== Me3 – Malic enzyme, Rattus norvegicus ==

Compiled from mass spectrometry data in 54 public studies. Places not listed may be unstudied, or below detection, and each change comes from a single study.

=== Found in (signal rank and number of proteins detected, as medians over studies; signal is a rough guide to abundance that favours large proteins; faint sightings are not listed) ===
• nucleus accumbens: #260 of 5900 (2 studies, 200 to 320)
• left ventricle: #340 of 5400 (1 study)
• right ventricle: #330 of 5300 (1 study)
• heart: #360 of 4200 (9 studies, middle half 250 to 440)
• medial prefrontal cortex: #380 of 4500 (1 study)
• heart left ventricle: #360 of 3300 (4 studies, 260 to 380)
• hippocampus: #440 of 4200 (10 studies, middle half 390 to 560)
• neocortex: #390 of 3300 (1 study)
• frontal cortex: #540 of 5800 (2 studies, 540 to 550)
• medial amygdala: #550 of 4500 (1 study)
• right atrium: #640 of 5700 (1 study)
• trigeminal ganglion: #610 of 4800 (1 study)
• brain: #560 of 3300 (5 studies, 310 to 1300)
• left atrium: #730 of 5600 (1 study)
• neurointermediate lobe of pituitary: #1100 of 7400 (2 studies, 820 to 1300)
• cerebellar white matter: #890 of 4900 (1 study)
• visual cortex: #590 of 1900 (1 study)
• cerebral cortex: #1100 of 3900 (1 study)
• cerebellum molecular layer: #1300 of 5100 (1 study)
• cochlea: #840 of 2000 (1 study)
• plantaris muscle: #700 of 1100 (1 study)
• spinal dorsal horn: #920 of 1700 (1 study)
• cardiomyocytes: #1700 of 5500 (1 study)
• skeletal muscle: #1500 of 3400 (1 study)
• kidney tubules: #2100 of 5900 (1 study)
• spinal cord: #2300 of 6700 (2 studies, 1400 to 3100)
• atrial cardiomyocytes: #2300 of 4400 (1 study)
• glomerulus: #3000 of 6200 (1 study)
• kidney: #3400 of 7300 (3 studies, 3200 to 3900)
• INS-1E cells: #5600 of 10000 (1 study)

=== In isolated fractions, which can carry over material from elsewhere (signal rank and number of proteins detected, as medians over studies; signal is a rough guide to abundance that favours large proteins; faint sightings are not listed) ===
• frontal cortex, synaptosomes: #310 of 6700 (1 study)
• hippocampus, synaptosomes: #180 of 2100 (1 study)
• right ventricle, mitochondria: #400 of 2500 (1 study)
• striatum, membranes: #410 of 2400 (1 study)
• hippocampus, synaptoneurosomes: #540 of 3800 (1 study)

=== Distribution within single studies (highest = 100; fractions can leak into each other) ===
• left ventricle 100, right ventricle 88, right atrium 33, left atrium 26
• skeletal muscle 100, kidney 30, testis 12

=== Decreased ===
• neonatal rat ventricular myocytes in culture | Tbx18 transduction vs GFP transduction | 1.5-fold (n=5)

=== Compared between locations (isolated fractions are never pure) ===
• Rattus norvegicus | brain vs liver | quantified only in brain (n=3)
• heart tissue of rats | left atrium vs left ventricle | 3.5-fold lower (n=3)
• heart tissue of rats | right atrium vs right ventricle | 2.7-fold lower (n=3)
• Rattus norvegicus | leg muscle vs kidney | 3.6-fold higher (n=4)